# Fibroblastic foci versus alveoli in human idiopathic pulmonary fibrosis lung, laser-capture microdissected [1-312 of 1250]

Fibroblastic foci are small clusters of actively fibrogenic fibroblasts and myofibroblasts that sit beneath the epithelium in lungs with idiopathic pulmonary fibrosis (IPF). They are thought to mark sites of ongoing scarring. Here, foci and nearby normal-appearing alveoli were cut by laser-capture microdissection from stained, formalin-fixed, paraffin-embedded IPF lung and analysed by label-free mass spectrometry. Alveolar regions contain a mix of epithelial, endothelial, immune and blood cells, whereas foci are mostly fibroblasts, so the comparison largely reflects differences in cell type and matrix composition.

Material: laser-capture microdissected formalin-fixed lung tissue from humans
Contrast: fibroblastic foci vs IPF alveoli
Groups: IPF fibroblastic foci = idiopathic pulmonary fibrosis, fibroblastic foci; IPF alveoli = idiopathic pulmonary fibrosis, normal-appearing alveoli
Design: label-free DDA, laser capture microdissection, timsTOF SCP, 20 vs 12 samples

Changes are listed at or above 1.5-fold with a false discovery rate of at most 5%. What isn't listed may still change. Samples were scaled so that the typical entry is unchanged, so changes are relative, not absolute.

Of 2299 proteins tested, 554 were higher and 696 lower in “IPF fibroblastic foci” than in “IPF alveoli”.

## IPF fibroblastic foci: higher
Collagen alpha-1(XIV) chain (COL14A1) [Q05707]: 300×, 20/20 agree; Cingulin (CGN) [Q9P2M7]: 170×, 4/4 agree; Calponin-1 (CNN1) [P51911]: 130×, 20/20 agree; Replication protein A 70 kDa DNA-binding subunit (RPA1) [P27694]: 120×, 20/20 agree; Filamin-C (FLNC) [Q14315]: 63×, 20/20 agree; PDZ and LIM domain protein 5 (PDLIM5) [Q96HC4]: 46×, 20/20 agree; Lupus La protein (SSB) [P05455]: 33×, 20/20 agree; Leucine-rich repeat flightless-interacting protein 2 (LRRFIP2) [Q9Y608]: 28×, 20/20 agree; Beta-arrestin-1 (ARRB1) [P49407]: 28×, 17/17 agree; A-kinase anchor protein 12 (AKAP12) [Q02952]: 27×, 20/20 agree; Collagen alpha-1(XII) chain (COL12A1) [Q99715]: 26×, 20/20 agree; Tropomyosin beta chain (TPM2) [P07951]: 26×, 20/20 agree; Integrin alpha-V (ITGAV) [P06756]: 22×, 20/20 agree; Decorin (DCN) [P07585]: 21×, 20/20 agree; Myosin-11 (MYH11) [P35749]: 21×, 20/20 agree; PDZ and LIM domain protein 7 (PDLIM7) [Q9NR12]: 20×, 20/20 agree; Proline-rich protein 12 (PRR12) [Q9ULL5]: 19×, 20/20 agree; Pigment epithelium-derived factor (SERPINF1) [P36955]: 18×, 20/20 agree; Uridine phosphorylase 1 (UPP1) [Q16831]: 16×, 10/10 agree; Supervillin (SVIL) [O95425]: 16×, 20/20 agree; Mitofusin-2 (MFN2) [O95140]: 16×, 7/8 agree; Transgelin (TAGLN) [Q01995]: 15×, 20/20 agree; Nexilin (NEXN) [Q0ZGT2]: 14×, 20/20 agree; Desmin (DES) [P17661]: 14×, 20/20 agree; Phosphoglucomutase-like protein 5 (PGM5) [Q15124]: 14×, 20/20 agree; WASH complex subunit 5 (WASHC5) [Q12768]: 13×, 20/20 agree; Collagen alpha-1(I) chain (COL1A1) [P02452]: 13×, 20/20 agree; Tropomyosin alpha-1 chain (TPM1) [P09493]: 12×, 20/20 agree.
Sorbin and SH3 domain-containing protein 1 (SORBS1) [Q9BX66]: 12×, 20/20 agree; Apolipoprotein B-100 (APOB) [P04114]: 12×, 20/20 agree; Flavin-containing monooxygenase 3 (FMO3) [P31513]: 12×, 17/18 agree; Collagen alpha-1(XV) chain (COL15A1) [P39059]: 12×, 20/20 agree; Collagen alpha-1(III) chain (COL3A1) [P02461]: 11×, 20/20 agree; Brain acid soluble protein 1 (BASP1) [P80723]: 11×, 20/20 agree; Caveolae-associated protein 3 (CAVIN3) [Q969G5]: 11×, 20/20 agree; Palladin (PALLD) [Q8WX93]: 11×, 20/20 agree; Hemicentin-1 (HMCN1) [Q96RW7]: 11×, 20/20 agree; Caldesmon (CALD1) [Q05682]: 11×, 20/20 agree; Collagen alpha-1(VIII) chain (COL8A1) [P27658]: 11×, 20/20 agree; Vesicle-associated membrane protein-associated protein B/C (VAPB) [O95292]: 10×, 20/20 agree; Lipoma-preferred partner (LPP) [Q93052]: 10×, 20/20 agree; Complement factor B (CFB) [P00751]: 10×, 20/20 agree; Laminin subunit beta-1 (LAMB1) [P07942]: 9.9×, 20/20 agree; Tenascin (TNC) [P24821]: 9.7×, 19/20 agree; Actin, gamma-enteric smooth muscle (ACTG2) [P63267]: 9.6×, 20/20 agree; Atlastin-3 (ATL3) [Q6DD88]: 9.5×, 20/20 agree; Actin, alpha skeletal muscle (ACTA1) [P68133]: 9.5×, 20/20 agree; Collagen alpha-2(I) chain (COL1A2) [P08123]: 9.3×, 20/20 agree; Complement C5 (C5) [P01031]: 8.8×, 20/20 agree; Sorting nexin-9 (SNX9) [Q9Y5X1]: 8.7×, 20/20 agree; Collagen alpha-2(V) chain (COL5A2) [P05997]: 8.6×, 20/20 agree; Microtubule-associated protein 1B (MAP1B) [P46821]: 8.4×, 20/20 agree; Alpha-crystallin B chain (CRYAB) [P02511]: 8.2×, 20/20 agree; Methyl-CpG-binding protein 2 (MECP2) [P51608]: 8.2×, 20/20 agree; Protein S100-A13 (S100A13) [Q99584]: 8.1×, 20/20 agree; Proteasome subunit beta type-7 (PSMB7) [Q99436]: 8.1×, 20/20 agree.
Nidogen-2 (NID2) [Q14112]: 7.9×, 20/20 agree; Versican core protein (VCAN) [P13611]: 7.8×, 20/20 agree; Signal recognition particle subunit SRP72 (SRP72) [O76094]: 7.7×, 16/18 agree; Heat shock protein beta-6 (HSPB6) [O14558]: 7.7×, 20/20 agree; Olfactomedin-like protein 3 (OLFML3) [Q9NRN5]: 7.6×, 20/20 agree; Signal transducer and activator of transcription 3 (STAT3) [P40763]: 7.5×, 20/20 agree; Integrin alpha-5 (ITGA5) [P08648]: 7.4×, 20/20 agree; Coactosin-like protein (COTL1) [Q14019]: 7.4×, 20/20 agree; S-formylglutathione hydrolase (ESD) [P10768]: 7.4×, 20/20 agree; LIM domain-containing protein 1 (LIMD1) [Q9UGP4]: 7.3×, 3/3 agree; Adipocyte enhancer-binding protein 1 (AEBP1) [Q8IUX7]: 7.2×, 20/20 agree; Laminin subunit alpha-4 (LAMA4) [Q16363]: 7.2×, 20/20 agree; Alcohol dehydrogenase class-3 (ADH5) [P11766]: 7.2×, 20/20 agree; Protein unc-13 homolog D (UNC13D) [Q70J99]: 7×, 18/18 agree; ATP-dependent RNA helicase DDX19A (DDX19A) [Q9NUU7]: 6.9×, 20/20 agree; Tubulin beta-3 chain (TUBB3) [Q13509]: 6.9×, 17/17 agree; Synaptopodin (SYNPO) [Q8N3V7]: 6.9×, 20/20 agree; Peptidyl-prolyl cis-trans isomerase FKBP9 (FKBP9) [O95302]: 6.8×, 20/20 agree; Cysteine and glycine-rich protein 1 (CSRP1) [P21291]: 6.8×, 20/20 agree; Vigilin (HDLBP) [Q00341]: 6.7×, 20/20 agree; Receptor expression-enhancing protein 5 (REEP5) [Q00765]: 6.7×, 20/20 agree; Phenylalanine--tRNA ligase beta subunit (FARSB) [Q9NSD9]: 6.5×, 20/20 agree; RNA-binding protein 4 (RBM4) [Q9BWF3]: 6.4×, 15/17 agree; PDZ and LIM domain protein 4 (PDLIM4) [P50479]: 6.3×, 19/20 agree; Cytoplasmic aconitate hydratase (ACO1) [P21399]: 6.2×, 19/19 agree; Prostacyclin synthase (PTGIS) [Q16647]: 6.2×, 20/20 agree; Transforming growth factor-beta-induced protein ig-h3 (TGFBI) [Q15582]: 6×, 20/20 agree; Inositol-3-phosphate synthase 1 (ISYNA1) [Q9NPH2]: 6×, 20/20 agree.
Small ribosomal subunit protein eS7 (RPS7) [P62081]: 5.9×, 20/20 agree; Protein Niban 1 (NIBAN1) [Q9BZQ8]: 5.8×, 20/20 agree; Centrosomal protein of 131 kDa (CEP131) [Q9UPN4]: 5.8×, 20/20 agree; NADH dehydrogenase [ubiquinone] 1 alpha subcomplex subunit 6 (NDUFA6) [P56556]: 5.7×, 18/18 agree; Peptidyl-prolyl cis-trans isomerase FKBP3 (FKBP3) [Q00688]: 5.7×, 20/20 agree; ATP-binding cassette sub-family F member 1 (ABCF1) [Q8NE71]: 5.7×, 13/14 agree; Scinderin (SCIN) [Q9Y6U3]: 5.6×, 13/13 agree; Smoothelin (SMTN) [P53814]: 5.5×, 20/20 agree; Prolargin (PRELP) [P51888]: 5.4×, 20/20 agree; Rab3 GTPase-activating protein non-catalytic subunit (RAB3GAP2) [Q9H2M9]: 5.3×, 16/19 agree; NPC intracellular cholesterol transporter 1 (NPC1) [O15118]: 5.3×, 15/20 agree; Periostin (POSTN) [Q15063]: 5.2×, 20/20 agree; Myristoylated alanine-rich C-kinase substrate (MARCKS) [P29966]: 5.2×, 20/20 agree; m7GpppX diphosphatase (DCPS) [Q96C86]: 5.2×, 20/20 agree; Biglycan (BGN) [P21810]: 5.2×, 20/20 agree; Prostaglandin F2 receptor negative regulator (PTGFRN) [Q9P2B2]: 5.2×, 19/20 agree; Mimecan (OGN) [P20774]: 5.1×, 20/20 agree; Collagen alpha-1(V) chain (COL5A1) [P20908]: 5.1×, 20/20 agree; Early endosome antigen 1 (EEA1) [Q15075]: 5×, 20/20 agree; Fatty acid CoA ligase Acsl3 (ACSL3) [O95573]: 5×, 20/20 agree; Alpha-parvin (PARVA) [Q9NVD7]: 5×, 20/20 agree; Leucyl-cystinyl aminopeptidase (LNPEP) [Q9UIQ6]: 4.9×, 13/13 agree; Myosin regulatory light polypeptide 9 (MYL9) [P24844]: 4.9×, 20/20 agree; AP-3 complex subunit beta-1 (AP3B1) [O00203]: 4.9×, 20/20 agree; FACT complex subunit SPT16 (SUPT16H) [Q9Y5B9]: 4.9×, 19/20 agree; KN motif and ankyrin repeat domain-containing protein 2 (KANK2) [Q63ZY3]: 4.8×, 20/20 agree; Peptidyl-prolyl cis-trans isomerase FKBP5 (FKBP5) [Q13451]: 4.7×, 16/17 agree; Lumican (LUM) [P51884]: 4.7×, 20/20 agree.
Large ribosomal subunit protein mL62 (MRPL58) [Q14197]: 4.7×, 10/10 agree; Tubulin-folding cofactor B (TBCB) [Q99426]: 4.7×, 20/20 agree; Cold shock domain-containing protein E1 (CSDE1) [O75534]: 4.6×, 20/20 agree; Small ribosomal subunit protein eS12 (RPS12) [P25398]: 4.6×, 20/20 agree; Non-histone chromosomal protein HMG-17 (HMGN2) [P05204]: 4.6×, 20/20 agree; Protein phosphatase 1 regulatory subunit 12A (PPP1R12A) [O14974]: 4.5×, 20/20 agree; Microfibril-associated glycoprotein 4 (MFAP4) [P55083]: 4.5×, 19/20 agree; Eukaryotic translation initiation factor 4B (EIF4B) [P23588]: 4.5×, 20/20 agree; Fibulin-1 (FBLN1) [P23142]: 4.5×, 20/20 agree; p53 apoptosis effector related to PMP-22 (PERP) [Q96FX8]: 4.5×, 20/20 agree; Complement factor H-related protein 1 (CFHR1) [Q03591]: 4.5×, 20/20 agree; Protein DEK (DEK) [P35659]: 4.5×, 15/16 agree; Leucine-rich alpha-2-glycoprotein (LRG1) [P02750]: 4.5×, 9/10 agree; Tyrosine-protein phosphatase non-receptor type 11 (PTPN11) [Q06124]: 4.5×, 20/20 agree; ADP-ribosylation factor GTPase-activating protein 2 (ARFGAP2) [Q8N6H7]: 4.5×, 19/20 agree; CXXC motif containing zinc binding protein (CZIB) [Q9NWV4]: 4.5×, 20/20 agree; Clathrin interactor 1 (CLINT1) [Q14677]: 4.4×, 20/20 agree; Succinate--CoA ligase [ADP-forming] subunit beta, mitochondrial (SUCLA2) [Q9P2R7]: 4.4×, 20/20 agree; Prostaglandin E synthase 3 (PTGES3) [Q15185]: 4.3×, 20/20 agree; CD9 antigen (CD9) [P21926]: 4.3×, 20/20 agree; Rho GTPase-activating protein 1 (ARHGAP1) [Q07960]: 4.2×, 20/20 agree; Eukaryotic translation initiation factor 3 subunit D (EIF3D) [O15371]: 4.2×, 20/20 agree; Splicing factor 1 (SF1) [Q15637]: 4.2×, 20/20 agree; Kinesin-1 heavy chain (KIF5B) [P33176]: 4.2×, 20/20 agree; Heterogeneous nuclear ribonucleoprotein U-like protein 2 (HNRNPUL2) [Q1KMD3]: 4.2×, 20/20 agree; Complement factor H (CFH) [P08603]: 4.2×, 20/20 agree.

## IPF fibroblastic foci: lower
Axin interactor, dorsalization-associated protein (AIDA) [Q96BJ3]: 820×, 17/17 agree; Nuclear pore complex protein Nup98-Nup96 (NUP98) [P52948]: 330×, 7/7 agree; Protein PRRC2C (PRRC2C) [Q9Y520]: 290×, 5/5 agree; ATP-dependent RNA helicase DHX29 (DHX29) [Q7Z478]: 290×, 8/8 agree; Rho guanine nucleotide exchange factor 7 (ARHGEF7) [Q14155]: 180×, 14/14 agree; Splicing regulator ARVCF (ARVCF) [O00192]: 170×, 4/4 agree; Serum paraoxonase/arylesterase 1 (PON1) [P27169]: 84×, 8/8 agree; Conserved oligomeric Golgi complex subunit 1 (COG1) [Q8WTW3]: 81×, 7/7 agree; BPTF-associated chromatin complex component 1 (BACC1) [Q8IXM2]: 79×, 11/11 agree; MAP7 domain-containing protein 1 (MAP7D1) [Q3KQU3]: 61×, 11/11 agree; Golgin subfamily A member 3 (GOLGA3) [Q08378]: 58×, 18/18 agree; Nuclear pore complex protein Nup205 (NUP205) [Q92621]: 56×, 10/10 agree; Plexin-B2 (PLXNB2) [O15031]: 54×, 11/11 agree; Dynein axonemal heavy chain 12 (DNAH12) [Q6ZR08]: 54×, 10/10 agree; Plasminogen activator inhibitor 2 (SERPINB2) [P05120]: 46×, 17/17 agree; Dehydrogenase/reductase SDR family member 4 (DHRS4) [Q9BTZ2]: 45×, 15/15 agree; Peripherin (PRPH) [P41219]: 43×, 12/12 agree; DNA topoisomerase 1 (TOP1) [P11387]: 39×, 16/16 agree; Na(+)/H(+) exchange regulatory cofactor NHE-RF2 (NHERF2) [Q15599]: 38×, 16/16 agree; Periaxin (PRX) [Q9BXM0]: 38×, 13/13 agree; Vacuolar protein sorting-associated protein 11 homolog (VPS11) [Q9H270]: 36×, 15/15 agree; Phospholipid-transporting ATPase ABCA3 (ABCA3) [Q99758]: 35×, 10/10 agree; Envoplakin (EVPL) [Q92817]: 33×, 16/16 agree.
Nuclear pore complex protein Nup160 (NUP160) [Q12769]: 33×, 8/8 agree; Protein CLEC16A (CLEC16A) [Q2KHT3]: 29×, 20/20 agree; Nucleolysin TIAR (TIAL1) [Q01085]: 26×, 17/17 agree; Long-chain-fatty-acid--CoA ligase 5 (ACSL5) [Q9ULC5]: 21×, 7/7 agree; ADP-ribosylation factor GTPase-activating protein 1 (ARFGAP1) [Q8N6T3]: 21×, 11/11 agree; Spectrin beta chain, erythrocytic (SPTB) [P11277]: 20×, 15/15 agree; Lysophosphatidylcholine acyltransferase 1 (LPCAT1) [Q8NF37]: 20×, 9/9 agree; Epiplakin (EPPK1) [P58107]: 20×, 17/17 agree; Serine/arginine-rich splicing factor 11 (SRSF11) [Q05519]: 19×, 2/2 agree; TP53-binding protein 1 (TP53BP1) [Q12888]: 17×, 9/9 agree; Chloride intracellular channel protein 5 (CLIC5) [Q9NZA1]: 16×, 6/6 agree; Serine/arginine-rich splicing factor 5 (SRSF5) [Q13243]: 16×, 16/16 agree; Bisphosphoglycerate mutase (BPGM) [P07738]: 16×, 5/5 agree; Diacylglycerol kinase alpha (DGKA) [P23743]: 15×, 18/18 agree; Heat shock 70 kDa protein 12B (HSPA12B) [Q96MM6]: 15×, 19/19 agree; Advanced glycosylation end product-specific receptor (AGER) [Q15109]: 15×, 14/14 agree; Double-strand break repair protein MRE11 (MRE11) [P49959]: 15×, 17/17 agree; Lysophospholipase-like protein 1 (LYPLAL1) [Q5VWZ2]: 14×, 15/15 agree; Ankyrin-1 (ANK1) [P16157]: 14×, 17/17 agree; POTE ankyrin domain family member I (POTEI) [P0CG38]: 14×, 16/16 agree; Protein PML (PML) [P29590]: 14×, 20/20 agree; Retinoic acid-induced protein 3 (GPRC5A) [Q8NFJ5]: 14×, 9/9 agree; Protein farnesyltransferase/geranylgeranyltransferase type-1 subunit alpha (FNTA) [P49354]: 13×, 14/14 agree.
Pulmonary surfactant-associated protein A2 (SFTPA2) [Q8IWL1]: 13×, 19/20 agree; Creatine kinase M-type (CKM) [P06732]: 13×, 12/13 agree; Serine/threonine-protein kinase WNK1 (WNK1) [Q9H4A3]: 13×, 11/11 agree; Specifically androgen-regulated gene protein (SARG) [Q9BW04]: 13×, 16/16 agree; Scavenger receptor cysteine-rich domain-containing protein DMBT1 (DMBT1) [Q9UGM3]: 12×, 18/19 agree; Centrosome and spindle pole-associated protein 1 (CSPP1) [Q1MSJ5]: 12×, 8/8 agree; NIF3-like protein 1 (NIF3L1) [Q9GZT8]: 12×, 9/9 agree; Glucocorticoid receptor (NR3C1) [P04150]: 12×, 10/10 agree; Sciellin (SCEL) [O95171]: 12×, 19/19 agree; Tumor-associated calcium signal transducer 2 (TACSTD2) [P09758]: 12×, 3/3 agree; Importin subunit alpha-4 (KPNA3) [O00505]: 12×, 8/8 agree; Myosin phosphatase Rho-interacting protein (MPRIP) [Q6WCQ1]: 11×, 16/16 agree; Spectrin alpha chain, erythrocytic 1 (SPTA1) [P02549]: 11×, 15/15 agree; Afadin (AFDN) [P55196]: 11×, 12/12 agree; Chloride intracellular channel protein 3 (CLIC3) [O95833]: 11×, 3/3 agree; Propionyl-CoA carboxylase alpha chain, mitochondrial (PCCA) [P05165]: 11×, 7/7 agree; Protein 4.1 (EPB41) [P11171]: 10×, 20/20 agree; Anterior gradient protein 3 (AGR3) [Q8TD06]: 10×, 20/20 agree; Protein spinster homolog 1 (SPNS1) [Q9H2V7]: 10×, 15/15 agree; Tyrosine-protein kinase BAZ1B (BAZ1B) [Q9UIG0]: 10×, 17/17 agree; Palmitoyl-protein thioesterase ABHD10, mitochondrial (ABHD10) [Q9NUJ1]: 10×, 3/3 agree; Mucin-5B (MUC5B) [Q9HC84]: 9.9×, 15/15 agree; Aspartyl aminopeptidase (DNPEP) [Q9ULA0]: 9.9×, 20/20 agree.
Nectin-2 (NECTIN2) [Q92692]: 9.3×, 4/4 agree; N(4)-(beta-N-acetylglucosaminyl)-L-asparaginase (AGA) [P20933]: 9×, 15/15 agree; Cadherin-5 (CDH5) [P33151]: 9×, 16/16 agree; Malignant T-cell-amplified sequence 1 (MCTS1) [Q9ULC4]: 8.9×, 18/18 agree; Myosin-14 (MYH14) [Q7Z406]: 8.8×, 20/20 agree; Small ribosomal subunit protein eS4, Y isoform 1 (RPS4Y1) [P22090]: 8.7×, 10/12 agree; Protein MAL2 (MAL2) [Q969L2]: 8.7×, 19/19 agree; SAFB-like transcription modulator (SLTM) [Q9NWH9]: 8.4×, 17/17 agree; Acyl-CoA synthetase short-chain family member 3, mitochondrial (ACSS3) [Q9H6R3]: 8.3×, 5/5 agree; Histidine ammonia-lyase (HAL) [P42357]: 7.8×, 19/20 agree; Muscleblind-like protein 1 (MBNL1) [Q9NR56]: 7.8×, 20/20 agree; Cytochrome b5 (CYB5A) [P00167]: 7.7×, 20/20 agree; Serine/arginine repetitive matrix protein 2 (SRRM2) [Q9UQ35]: 7.5×, 11/11 agree; Glutaredoxin-1 (GLRX) [P35754]: 7.5×, 20/20 agree; Glycerol-3-phosphate dehydrogenase, mitochondrial (GPD2) [P43304]: 7.4×, 17/17 agree; Galectin-9 (LGALS9) [O00182]: 7.4×, 12/12 agree; Small ribosomal subunit protein mS26 (MRPS26) [Q9BYN8]: 7.4×, 15/16 agree; Nuclear pore complex protein Nup107 (NUP107) [P57740]: 7.4×, 16/16 agree; Carbonic anhydrase 6 (CA6) [P23280]: 7.4×, 14/16 agree; Solute carrier family 2, facilitated glucose transporter member 1 (SLC2A1) [P11166]: 7.3×, 19/19 agree; Nuclear receptor corepressor 1 (NCOR1) [O75376]: 7.3×, 10/10 agree; Pulmonary surfactant-associated protein B (SFTPB) [P07988]: 7.2×, 19/20 agree; Cartilage intermediate layer protein 1 (CILP) [O75339]: 7.2×, 15/15 agree.
Hydroperoxide isomerase ALOXE3 (ALOXE3) [Q9BYJ1]: 7.1×, 9/10 agree; OCIA domain-containing protein 1 (OCIAD1) [Q9NX40]: 7.1×, 19/19 agree; Keratin, type I cytoskeletal 18 (KRT18) [P05783]: 7×, 20/20 agree; Neutral cholesterol ester hydrolase 1 (NCEH1) [Q6PIU2]: 6.9×, 16/16 agree; Peroxisomal multifunctional enzyme type 2 (HSD17B4) [P51659]: 6.6×, 20/20 agree; Matrix metalloproteinase-9 (MMP9) [P14780]: 6.4×, 19/19 agree; Pulmonary surfactant-associated protein D (SFTPD) [P35247]: 6.4×, 13/13 agree; Ester hydrolase C11orf54 (C11orf54) [Q9H0W9]: 6.4×, 17/17 agree; Serine/threonine-protein kinase mTOR (MTOR) [P42345]: 6.3×, 9/9 agree; Cytosolic acyl coenzyme A thioester hydrolase (ACOT7) [O00154]: 6.3×, 13/13 agree; Band 3 anion transport protein (SLC4A1) [P02730]: 6.2×, 20/20 agree; Peflin (PEF1) [Q9UBV8]: 6.2×, 5/5 agree; Lanosterol synthase (LSS) [P48449]: 6.1×, 12/12 agree; Laminin subunit gamma-2 (LAMC2) [Q13753]: 6.1×, 11/11 agree; Dermokine (DMKN) [Q6E0U4]: 6.1×, 8/8 agree; Isobutyryl-CoA dehydrogenase, mitochondrial (ACAD8) [Q9UKU7]: 6×, 4/4 agree; Dipeptidyl peptidase 2 (DPP7) [Q9UHL4]: 6×, 20/20 agree; Disintegrin and metalloproteinase domain-containing protein 10 (ADAM10) [O14672]: 5.9×, 14/14 agree; Hexokinase-3 (HK3) [P52790]: 5.9×, 15/15 agree; Inositol monophosphatase 2 (IMPA2) [O14732]: 5.7×, 18/19 agree; Sialate O-acetylesterase (SIAE) [Q9HAT2]: 5.7×, 7/7 agree; PITH domain-containing protein 1 (PITHD1) [Q9GZP4]: 5.7×, 14/14 agree; L-xylulose reductase (DCXR) [Q7Z4W1]: 5.7×, 20/20 agree.
Isocitrate dehydrogenase [NAD] subunit gamma, mitochondrial (IDH3G) [P51553]: 5.6×, 13/14 agree; Apoptotic chromatin condensation inducer in the nucleus (ACIN1) [Q9UKV3]: 5.6×, 10/10 agree; Tight junction protein 1 (TJP1) [Q07157]: 5.5×, 20/20 agree; Intercellular adhesion molecule 1 (ICAM1) [P05362]: 5.5×, 19/19 agree; Antigen peptide transporter 2 (TAP2) [Q03519]: 5.5×, 12/12 agree; Diphosphomevalonate decarboxylase (MVD) [P53602]: 5.5×, 7/7 agree; Junctional adhesion molecule A (F11R) [Q9Y624]: 5.4×, 16/16 agree; UV excision repair protein RAD23 homolog A (RAD23A) [P54725]: 5.4×, 11/11 agree; Bone marrow stromal antigen 2 (BST2) [Q10589]: 5.4×, 19/19 agree; EH domain-containing protein 3 (EHD3) [Q9NZN3]: 5.4×, 12/13 agree; Rho GTPase-activating protein 25 (ARHGAP25) [P42331]: 5.4×, 13/13 agree; Phospholipase B-like 1 (PLBD1) [Q6P4A8]: 5.4×, 18/18 agree; Collagen alpha-3(IV) chain (COL4A3) [Q01955]: 5.4×, 15/15 agree; 5'-3' exonuclease PLD3 (PLD3) [Q8IV08]: 5.4×, 20/20 agree; Flavin reductase (NADPH) (BLVRB) [P30043]: 5.4×, 20/20 agree; Heme oxygenase 1 (HMOX1) [P09601]: 5.3×, 5/5 agree; Annexin A3 (ANXA3) [P12429]: 5.3×, 20/20 agree; Catenin delta-1 (CTNND1) [O60716]: 5.3×, 20/20 agree; Aldehyde dehydrogenase family 3 member A2 (ALDH3A2) [P51648]: 5.3×, 20/20 agree; Lysosomal acid glucosylceramidase (GBA1) [P04062]: 5.3×, 19/19 agree; Sterol 26-hydroxylase, mitochondrial (CYP27A1) [Q02318]: 5.2×, 8/8 agree; SH3 and multiple ankyrin repeat domains protein 3 (SHANK3) [Q9BYB0]: 5.2×, 11/11 agree; Carboxypeptidase M (CPM) [P14384]: 5.2×, 12/12 agree.

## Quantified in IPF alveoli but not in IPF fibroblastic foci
ATP-binding cassette sub-family F member 3 (ABCF3) [Q9NUQ8]: 10/12 replicates; Golgin subfamily A member 1 (GOLGA1) [Q92805]: 10/12 replicates; Histone H2A type 1-C (H2AC6) [Q93077]: 12/12 replicates; Calpain-7 (CAPN7) [Q9Y6W3]: 12/12 replicates; Carbonic anhydrase 4 (CA4) [P22748]: 12/12 replicates; La-related protein 4 (LARP4) [Q71RC2]: 10/12 replicates; Kinesin light chain 2 (KLC2) [Q9H0B6]: 11/12 replicates; Angiotensin-converting enzyme (ACE) [P12821]: 12/12 replicates; Protein 4.2 (EPB42) [P16452]: 12/12 replicates; Plasmolipin (PLLP) [Q9Y342]: 12/12 replicates; Lysophospholipase D GDPD3 (GDPD3) [Q7L5L3]: 12/12 replicates; Wolframin (WFS1) [O76024]: 12/12 replicates; Tubulin beta-1 chain (TUBB1) [Q9H4B7]: 11/12 replicates; KN motif and ankyrin repeat domain-containing protein 3 (KANK3) [Q6NY19]: 11/12 replicates; Nuclear RNA export factor 1 (NXF1) [Q9UBU9]: 11/12 replicates; ATPase inhibitor, mitochondrial (ATP5IF1) [Q9UII2]: 10/12 replicates; Delta(14)-sterol reductase TM7SF2 (TM7SF2) [O76062]: 11/12 replicates; Neurofilament medium polypeptide (NEFM) [P07197]: 12/12 replicates; 7-dehydrocholesterol reductase (DHCR7) [Q9UBM7]: 12/12 replicates; Surfactant protein C (SFTPC) [P11686]: 12/12 replicates; Cell adhesion molecule CEACAM6 (CEACAM6) [P40199]: 10/12 replicates; V-type proton ATPase 116 kDa subunit a 1 (ATP6V0A1) [Q93050]: 10/12 replicates.
Ras-interacting protein 1 (RASIP1) [Q5U651]: 10/12 replicates; Glutaminyl-peptide cyclotransferase (QPCT) [Q16769]: 12/12 replicates; Unconventional myosin-Ig (MYO1G) [B0I1T2]: 11/12 replicates; Cell adhesion molecule CEACAM5 (CEACAM5) [P06731]: 12/12 replicates; Alkaline phosphatase, tissue-nonspecific isozyme (ALPL) [P05186]: 10/12 replicates; Small ribosomal subunit protein uS14 (RPS29) [P62273]: 10/12 replicates; Protein DDI1 homolog 2 (DDI2) [Q5TDH0]: 10/12 replicates; Death-associated protein 1 (DAP) [P51397]: 10/12 replicates; Serine/arginine-rich splicing factor 9 (SRSF9) [Q13242]: 11/12 replicates; Regulator of chromosome condensation (RCC1) [P18754]: 10/12 replicates; ADP-dependent glucokinase (ADPGK) [Q9BRR6]: 11/12 replicates; Nebulette (NEBL) [O76041]: 10/12 replicates; Transmembrane protein 100 (TMEM100) [Q9NV29]: 10/12 replicates; Histone H2B type 2-F (H2BC18) [Q5QNW6]: 12/12 replicates.

Proteins higher in the foci include fibrillar and FACIT collagens (COL1A1, COL12A1, COL14A1), decorin and a contractile smooth-muscle/myofibroblast set (calponin-1, transgelin, desmin, MYH11, tropomyosins), fitting myofibroblast-rich scar. Proteins lower in or not detected in the foci include the type II pneumocyte surfactant transporter ABCA3 and endothelial markers such as carbonic anhydrase 4, ACE and RASIP1, which reflects the capillary-rich alveolar wall. Erythrocyte proteins (spectrin beta, protein 4.2) are also lower in the foci because alveolar samples carry blood, and some very large fold changes in proteins that are detected only sporadically, such as nuclear pore components, should be treated with caution. The 20 foci replicates are repeats from fewer individuals than that, so they are not independent.